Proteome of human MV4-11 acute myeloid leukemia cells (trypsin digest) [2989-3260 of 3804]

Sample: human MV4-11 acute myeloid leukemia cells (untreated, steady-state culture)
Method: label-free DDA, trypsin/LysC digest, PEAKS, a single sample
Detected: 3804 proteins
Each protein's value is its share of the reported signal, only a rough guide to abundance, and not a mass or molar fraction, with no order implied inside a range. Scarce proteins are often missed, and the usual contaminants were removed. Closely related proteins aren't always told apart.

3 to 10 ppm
ACBD5
ACTL6A
ADGRA2
AFF4
AGPAT3
AGPAT5
APOOL
ARFIP2
ARGLU1
ARHGAP18
ARHGAP25
ARL8A
ARMC8
ASF1A
ATG101
ATP6AP1
B3GALT6
BACH1
BAZ2A
BCAT1
BCOR
BIRC6
BLOC1S4
BOD1L1
BPHL
BUD13
BYSL
CARD19
CCDC134
CCDC51
CCDC59
CCDC97
CCNA2
CDC16
CDC26
CDC34
CDCA8
CEBPG
CENPF
CEP85
CHCHD5
CHD8
CHP1
CHST11
CLP1
CMAS
CMSS1
CNOT3
CNOT7
CNPY4
COA4
COG4
COMMD10
CREG1
CRTC1
CTDSPL2
CTNNA1
CUL5
CWC25
DCAF6
DCAF8
DGAT1
DHRS7B
DIABLO
DNAJA3
DNAJC11
DTL
EED
EEFSEC
ELP5
ENO3
ERCC2
ERGIC2
ERICH1
ESYT1
EXOSC8
FAM168A
FBXO7
FHOD1
FUCA1
FYB1
GALT
GDAP1
GHDC
GINS4
GLIPR2
GMNN
GNL3L
GPD1L
GPHN
GSE1
HLA-DQB1
HMGN3
HMX3
HS1BP3
HSF1
HSPA13
IL16
IMP4
INTS14
INTS3
INTS5
IRF3
ISOC1
ITGAX
JMJD1C
KAT7
KATNA1
KDM4B
KIAA2013
KPNA3
LIN54
LRRC41
LRRC57
LSG1
LUC7L2
MARK2
MBLAC2
MCM3AP
MCM9
MED12
MED20
MED25
MEMO1
MIDEAS
MKRN2
MLLT1
MON1B
MPI
MRPL21
MRPL42
MRPL54
MRPS33
MS4A3
MTCL2
MTMR14
MVD
MZT1
NAA40
NADSYN1
NARS2
NAV3
NCCRP1
NCF2
NDUFAF1
NDUFAF3
NEMP1
NFS1
NGDN
NIBAN2
NPC1
NSUN4
NUDCD1
NUF2
NUMB
NUP85
OAS1
ORC2
ORMDL3
P2RX7
PAICS
PAK1
PAPOLG
PASK
PAXIP1
PBX2
PCGF6
PDRG1
PI4KB
PIBF1
PIEZO1
PLA2G4A
POLB
POLG2
POLR1D
POM121C
POP7
PPP3CC
PPP4R3B
PPP6C
PRRC1
PSME4
PTPMT1
PTPRE
RAB11FIP1
RAB5A
RAB5IF
RABGGTB
RALGPS2
RASA2
RBBP5
RBM6
RBMX2
REL
RGS19
RIC8A
RIMOC1
RIOK1
RIPK1
RNF113A
RNF31
RPAP3
RPF1
RPP14
RPP40
RPS19BP1
RSBN1
SAP18
SCAMP4
SCD
SDAD1
SELENOH
SERINC1
SERPINB5
SGK3
SIRT5
SIRT6
SLBP
SLC12A6
SLC43A1
SMG1
SORBS3
SPECC1L
STAM2
STAMBP
STAT6
STK24
STX4
SUMF2
SURF1
SWAP70
TACC3
TADA1
TAF12
TAF4
TAF5L
TAP1
TBC1D10A
TELO2
TIAL1
TIMMDC1
TMED1
TMED8
TMEM209
TMX4
TOE1
TRABD
TRIM22
UBE2C
UBE2Z
UBE4A
UBR5
UQCC4
USP16
USP24
USP32
VPS11
VPS18
VTI1B
WAC
WDR26
WDR48
WWP2
YJU2
ZDHHC5
ZFAND2B
ZFPL1
ZMYM2
ZNF143
ZNF451
ZNF511
ZNRD2